NPTX2 Neuronal pentraxin 2 in Bos taurus

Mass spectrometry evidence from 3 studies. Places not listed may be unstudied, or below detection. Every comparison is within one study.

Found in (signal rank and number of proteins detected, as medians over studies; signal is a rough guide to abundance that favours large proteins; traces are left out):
- vitreous humor | #510 of 1200 (1 study)
- anterior pituitary | #1300 of 3800 (1 study)

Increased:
- culture medium of knee articular cartilage explants from 1-2-week-old calves | dexamethasone vs untreated | 21-fold (n=3)
- culture medium of knee articular cartilage explants from 1-2-week-old calves | dexamethasone vs none, both with cytokines | 13-fold (n=3)
- culture medium of knee articular cartilage explants from 1-2-week-old calves | dexamethasone vs none, both after mechanical injury | 90-fold (n=3)
- culture medium of knee articular cartilage explants from 1-2-week-old calves | dexamethasone vs none, both with injury plus cytokines | 7-fold (n=3)

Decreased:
- anterior pituitary gland of 21-week-old Angus heifer calves | high plane of nutrition vs moderate plane of nutrition | 2.5-fold (n=12)